== LOC100792883 (Uncharacterized protein) in Glycine max ==

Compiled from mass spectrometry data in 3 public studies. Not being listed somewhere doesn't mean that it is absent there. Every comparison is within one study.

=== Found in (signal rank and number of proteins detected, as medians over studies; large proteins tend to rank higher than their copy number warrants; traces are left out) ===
- root | no. 92 of 5500 (1 study)
- leaf | no. 2200 of 7200 (1 study)
- alternative protein food | no. 2100 of 4300 (1 study)

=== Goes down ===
- roots including hypocotyl of 4-day-old soybean seedlings, cultivar Enrei; flooding (2 days) vs non-flooded, in wild type: 2-fold (n=3)